Title: PF3D7_1431600, Succinate--CoA ligase, Plasmodium falciparum

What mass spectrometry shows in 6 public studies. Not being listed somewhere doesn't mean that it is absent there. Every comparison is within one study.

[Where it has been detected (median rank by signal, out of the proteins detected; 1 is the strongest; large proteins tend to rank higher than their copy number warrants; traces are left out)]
- stage V gametocytes | no. 440 of 2300 (1 study)
- asexual blood stage (Plasmodium falciparum with Homo sapiens) | no. 1100 of 5900 (1 study)
- cultured cells | no. 920 of 3800 (2 studies, 410 to 1400)
- gametocytes | no. 1100 of 4300 (1 study)
- cultured cells (Plasmodium falciparum with Homo sapiens) | no. 1000 of 2500 (1 study)

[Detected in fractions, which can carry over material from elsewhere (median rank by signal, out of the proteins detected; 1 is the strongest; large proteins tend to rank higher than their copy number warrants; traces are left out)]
- gametocytes, 35-45% sucrose fraction | no. 230 of 1700 (1 study)
- gametocytes, 45-60% sucrose fraction | no. 280 of 1700 (1 study)

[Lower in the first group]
- GID2 knockout vs wild type [Plasmodium falciparum parasites in cultured human red blood cells, whole cell lysate]: 2.1-fold (n=5)